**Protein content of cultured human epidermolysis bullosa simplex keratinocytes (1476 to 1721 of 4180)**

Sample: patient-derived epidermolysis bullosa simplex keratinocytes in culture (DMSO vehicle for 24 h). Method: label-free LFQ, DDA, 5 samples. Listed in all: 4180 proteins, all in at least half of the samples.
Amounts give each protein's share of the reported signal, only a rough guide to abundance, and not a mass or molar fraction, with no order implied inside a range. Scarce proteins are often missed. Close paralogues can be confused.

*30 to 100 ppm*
• ABHD10 (Palmitoyl-protein thioesterase ABHD10, mitochondrial)
• ADI1 (Acireductone dioxygenase)
• ADISSP (Adipose-secreted signaling protein)
• AFAP1L2 (Actin filament-associated protein 1-like 2)
• AFDN (Afadin)
• AGPS (Alkyldihydroxyacetonephosphate synthase, peroxisomal)
• AGRN (Agrin)
• AIP (AH receptor-interacting protein)
• ALDH16A1 (Aldehyde dehydrogenase family 16 member A1)
• ALDH1A2 (Retinal dehydrogenase 2)
• APRT (Adenine phosphoribosyltransferase)
• ARFIP1 (Arfaptin-1)
• ARPC5L (Actin-related protein 2/3 complex subunit 5-like protein)
• ATG3 (Ubiquitin-like-conjugating enzyme ATG3)
• ATP6V1B2 (V-type proton ATPase subunit B, brain isoform)
• BAG6 (Large proline-rich protein BAG6)
• BAIAP2L1 (BAR/IMD domain-containing adapter protein 2-like 1)
• BASP1 (Brain acid soluble protein 1)
• BRD4 (Bromodomain-containing protein 4)
• BSG (Basigin)
• CCDC124 (Coiled-coil domain-containing protein 124)
• CDH1 (Cadherin-1)
• CHCHD2/CHCHD2P9 (Coiled-coil-helix-coiled-coil-helix domain-containing protein 2)
• CHERP (Calcium homeostasis endoplasmic reticulum protein)
• CLTA (Clathrin light chain A)
• CNP (2',3'-cyclic-nucleotide 3'-phosphodiesterase)
• COASY (Bifunctional coenzyme A synthase)
• COX17 (Cytochrome c oxidase copper chaperone)
• CPSF1 (Cleavage and polyadenylation specificity factor subunit 1)
• CPSF3 (Cleavage and polyadenylation specificity factor subunit 3)
• CPSF6 (Cleavage and polyadenylation specificity factor subunit 6)
• CSK (Tyrosine-protein kinase CSK)
• CSPG4 (Chondroitin sulfate proteoglycan 4)
• CTNNBL1 (Beta-catenin-like protein 1)
• CTPS2 (CTP synthase 2)
• CTSA (Lysosomal protective protein)
• DAP3 (Small ribosomal subunit protein mS29)
• DARS2 (Aspartate--tRNA ligase, mitochondrial)
• DCPS (m7GpppX diphosphatase)
• DCTN4 (Dynactin subunit 4)
• DCUN1D1 (DCN1-like protein 1)
• DDX39A (ATP-dependent RNA helicase DDX39A)
• DDX51 (ATP-dependent RNA helicase DDX51)
• DHCR24 (Delta(24)-sterol reductase)
• DHCR7 (7-dehydrocholesterol reductase)
• DNMT1 (DNA (cytosine-5)-methyltransferase 1)
• DOCK7 (Dedicator of cytokinesis protein 7)
• DST (Dystonin)
• DYNC1LI1 (Cytoplasmic dynein 1 light intermediate chain 1)
• EFL1 (Elongation factor-like GTPase 1)
• EIF2B2 (Translation initiation factor eIF2B subunit beta)
• EIF2B3 (Translation initiation factor eIF2B subunit gamma)
• EMG1 (Ribosomal RNA small subunit methyltransferase NEP1)
• EML2 (Echinoderm microtubule-associated protein-like 2)
• ENOPH1 (Enolase-phosphatase E1)
• ERLIN2 (Erlin-2)
• EWSR1 (RNA-binding protein EWS)
• FAF2 (FAS-associated factor 2)
• FAM114A1 (Protein NOXP20)
• FAM83H (Protein FAM83H)
• FBXO2 (F-box only protein 2)
• FKBP15 (FK506-binding protein 15)
• FOXK1 (Forkhead box protein K1)
• FRYL (Protein furry homolog-like)
• GFUS (GDP-L-fucose synthase)
• GGCT (Gamma-glutamylcyclotransferase)
• GIGYF2 (GRB10-interacting GYF protein 2)
• GIPC1 (PDZ domain-containing protein GIPC1)
• GNB2 (Guanine nucleotide-binding protein G(I)/G(S)/G(T) subunit beta-2)
• GNG12 (Guanine nucleotide-binding protein G(I)/G(S)/G(O) subunit gamma-12)
• GNL1 (Guanine nucleotide-binding protein-like 1)
• GNL3 (Guanine nucleotide-binding protein-like 3)
• GNS (N-acetylglucosamine-6-sulfatase)
• GOSR1 (Golgi SNAP receptor complex member 1)
• GRN (Progranulin)
• GSTK1 (Glutathione S-transferase kappa 1)
• GTF2F2 (General transcription factor IIF subunit 2)
• GTPBP4 (GTP-binding protein 4)
• HACD3 (Very-long-chain (3R)-3-hydroxyacyl-CoA dehydratase 3)
• HADH (Hydroxyacyl-coenzyme A dehydrogenase, mitochondrial)
• HBS1L (HBS1-like protein)
• HDGFL2 (Hepatoma-derived growth factor-related protein 2)
• HK2 (Hexokinase-2)
• HLA-C (HLA class I histocompatibility antigen, C alpha chain)
• HNRNPH2 (Heterogeneous nuclear ribonucleoprotein H2)
• HRAS (GTPase HRas)
• HSD17B12 (Very-long-chain 3-oxoacyl-CoA reductase)
• IFI44 (Interferon-induced protein 44)
• IK (Protein Red)
• ILKAP (Integrin-linked kinase-associated serine/threonine phosphatase 2C)
• IMPA1 (Inositol monophosphatase 1)
• IRF2BP2 (Interferon regulatory factor 2-binding protein 2)
• IRF6 (Interferon regulatory factor 6)
• KIF11 (Kinesin-like protein KIF11)
• KPNA1 (Importin subunit alpha-5)
• LAMC1 (Laminin subunit gamma-1)
• LUC7L3 (Luc7-like protein 3)
• MANF (Mesencephalic astrocyte-derived neurotrophic factor)
• MAP2K2 (Dual specificity mitogen-activated protein kinase kinase 2)
• MAPK14 (Mitogen-activated protein kinase 14)
• ME1 (NADP-dependent malic enzyme)
• MOV10 (Helicase MOV-10)
• MRE11 (Double-strand break repair protein MRE11)
• MRPS9 (Small ribosomal subunit protein uS9m)
• MTHFD2 (Bifunctional methylenetetrahydrofolate dehydrogenase/cyclohydrolase, mitochondrial)
• MTR (Methionine synthase)
• MTX1 (Metaxin-1)
• MYG1 (MYG1 exonuclease)
• MYO5A (Unconventional myosin-Va)
• NCAPH (Condensin complex subunit 2)
• NCOA5 (Nuclear receptor coactivator 5)
• NDRG3 (Protein NDRG3)
• NDUFS2 (NADH dehydrogenase [ubiquinone] iron-sulfur protein 2, mitochondrial)
• NEDD8 (Ubiquitin-like protein NEDD8)
• NFKB1 (Nuclear factor NF-kappa-B p105 subunit)
• NFS1 (Cysteine desulfurase)
• NIP7 (60S ribosome subunit biogenesis protein NIP7 homolog)
• NIPSNAP1 (Protein NipSnap homolog 1)
• NLN (Neurolysin, mitochondrial)
• NMD3 (60S ribosomal export protein NMD3)
• NOL6 (Nucleolar protein 6)
• NQO1 (NAD(P)H dehydrogenase [quinone] 1)
• NRBP1 (Nuclear receptor-binding protein)
• NUCB1 (Nucleobindin-1)
• NUP160 (Nuclear pore complex protein Nup160)
• NUP62 (Nuclear pore glycoprotein p62)
• NXN (Nucleoredoxin)
• OGT (UDP-N-acetylglucosamine--peptide N-acetylglucosaminyltransferase 110 kDa subunit)
• OSBPL1A (Oxysterol-binding protein-related protein 1)
• P4HA2 (Prolyl 4-hydroxylase subunit alpha-2)
• PABPN1 (Polyadenylate-binding protein 2)
• PAPOLA (Poly(A) polymerase alpha)
• PBDC1 (Protein PBDC1)
• PCYOX1 (Prenylcysteine oxidase 1)
• PDAP1 (28 kDa heat- and acid-stable phosphoprotein)
• PDHA1 (Pyruvate dehydrogenase E1 component subunit alpha, somatic form, mitochondrial)
• PDHB (Pyruvate dehydrogenase E1 component subunit beta, mitochondrial)
• PGRMC1 (Membrane-associated progesterone receptor component 1)
• PHF5A (PHD finger-like domain-containing protein 5A)
• PHF6 (PHD finger protein 6)
• PIP4K2C (Phosphatidylinositol 5-phosphate 4-kinase type-2 gamma)
• PLAU (Urokinase-type plasminogen activator)
• PLRG1 (Pleiotropic regulator 1)
• PMM2 (Phosphomannomutase 2)
• POLD1 (DNA polymerase delta catalytic subunit)
• POLR2A (DNA-directed RNA polymerase II subunit RPB1)
• POLR2E (DNA-directed RNA polymerases I, II, and III subunit RPABC1)
• POLR2H (DNA-directed RNA polymerases I, II, and III subunit RPABC3)
• POP1 (Ribonucleases P/MRP protein subunit POP1)
• PPFIBP1 (Liprin-beta-1)
• PPME1 (Protein phosphatase methylesterase 1)
• PPP1R14B (Protein phosphatase 1 regulatory subunit 14B)
• PPP1R8 (Nuclear inhibitor of protein phosphatase 1)
• PPP4C (Serine/threonine-protein phosphatase 4 catalytic subunit)
• PPP6R3 (Serine/threonine-protein phosphatase 6 regulatory subunit 3)
• PRKACA (cAMP-dependent protein kinase catalytic subunit alpha)
• PRKAR2A (cAMP-dependent protein kinase type II-alpha regulatory subunit)
• PRPF6 (Pre-mRNA-processing factor 6)
• PRPS1 (Ribose-phosphate pyrophosphokinase 1)
• PRPSAP2 (Phosphoribosyl pyrophosphate synthase-associated protein 2)
• PSMB8 (Proteasome subunit beta type-8)
• PSMD10 (26S proteasome non-ATPase regulatory subunit 10)
• PSMF1 (Proteasome inhibitor PI31 subunit)
• PTGES2 (Prostaglandin E synthase 2)
• PUM3 (Pumilio homolog 3)
• PWP1 (Periodic tryptophan protein 1 homolog)
• PWP2 (Periodic tryptophan protein 2 homolog)
• PYCARD (Apoptosis-associated speck-like protein containing a CARD)
• PYCR1 (Pyrroline-5-carboxylate reductase 1, mitochondrial)
• QNG1 (Queuosine 5'-phosphate N-glycosylase/hydrolase)
• RAB21 (Ras-related protein Rab-21)
• RANBP3 (Ran-binding protein 3)
• RAP1B/RAP1BL (Ras-related protein Rap-1b)
• RBM12 (RNA-binding protein 12)
• RBM25 (RNA-binding protein 25)
• RBM28 (RNA-binding protein 28)
• RBM8A (RNA-binding protein 8A)
• RFC3 (Replication factor C subunit 3)
• RHOG (Rho-related GTP-binding protein RhoG)
• RNPS1 (RNA-binding protein with serine-rich domain 1)
• ROCK2 (Rho-associated protein kinase 2)
• RPA3 (Replication protein A 14 kDa subunit)
• RRP12 (RRP12-like protein)
• RRS1 (Ribosome biogenesis regulatory protein homolog)
• RTKN (Rhotekin)
• SART1 (U4/U6.U5 tri-snRNP-associated protein 1)
• SDCBP (Syntenin-1)
• SEC61A1 (Protein transport protein Sec61 subunit alpha isoform 1)
• SEPTIN8 (Septin-8)
• SF3B5 (Splicing factor 3B subunit 5)
• SH3GLB2 (Endophilin-B2)
• SHMT1 (Serine hydroxymethyltransferase, cytosolic)
• SKIC3 (Superkiller complex protein 3)
• SLC7A5 (Large neutral amino acids transporter small subunit 1)
• SMARCC2 (SWI/SNF complex subunit SMARCC2)
• SNRPB2 (U2 small nuclear ribonucleoprotein B'')
• SNRPC (U1 small nuclear ribonucleoprotein C)
• SNRPF (Small nuclear ribonucleoprotein F)
• SNW1 (SNW domain-containing protein 1)
• SNX12 (Sorting nexin-12)
• SON (Protein SON)
• SORBS3 (Vinexin)
• SOX15 (Transcription factor SOX-15)
• SPTLC1 (Serine palmitoyltransferase 1)
• SRPRA (Signal recognition particle receptor subunit alpha)
• SRSF11 (Serine/arginine-rich splicing factor 11)
• SSR4 (Translocon-associated protein subunit delta)
• STAMBP (STAM-binding protein)
• STMN1 (Stathmin)
• STOM (Stomatin)
• STXBP2 (Syntaxin-binding protein 2)
• SUMO1 (Small ubiquitin-related modifier 1)
• SYMPK (Symplekin)
• TBCE (Tubulin-specific chaperone E)
• TECR (Very-long-chain enoyl-CoA reductase)
• TFG (Protein TFG)
• TIMM44 (Mitochondrial import inner membrane translocase subunit TIM44)
• TMED9 (Transmembrane emp24 domain-containing protein 9)
• TNPO3 (Transportin-3)
• TNS4 (Tensin-4)
• TOMM22 (Mitochondrial import receptor subunit TOM22 homolog)
• TRIP10 (Cdc42-interacting protein 4)
• TRMT10C (tRNA methyltransferase 10 homolog C)
• TRMT112 (Multifunctional methyltransferase subunit TRM112-like protein)
• TSPO (Translocator protein)
• TTPAL (Alpha-tocopherol transfer protein-like)
• TXLNG (Gamma-taxilin)
• TXNDC9 (Thioredoxin domain-containing protein 9)
• TXNRD1 (Thioredoxin reductase 1, cytoplasmic)
• UBAP2 (Ubiquitin-associated protein 2)
• UFL1 (E3 UFM1-protein ligase 1)
• UHRF1 (E3 ubiquitin-protein ligase UHRF1)
• UQCRQ (Cytochrome b-c1 complex subunit 8)
• USP15 (Ubiquitin carboxyl-terminal hydrolase 15)
• USP39 (Ubiquitin carboxyl-terminal hydrolase 39)
• VAMP3 (Vesicle-associated membrane protein 3)
• WDHD1 (WD repeat and HMG-box DNA-binding protein 1)
• WDR18 (WD repeat-containing protein 18)
• WDR3 (WD repeat-containing protein 3)
• WDR82 (WD repeat-containing protein 82)
• XRN1 (5'-3' exoribonuclease 1)
• YKT6 (Synaptobrevin homolog YKT6)
• ZC3H14 (Zinc finger CCCH domain-containing protein 14)
• ZFR (Zinc finger RNA-binding protein)
• ZNF326 (DBIRD complex subunit ZNF326)
• ZW10 (Centromere/kinetochore protein zw10 homolog)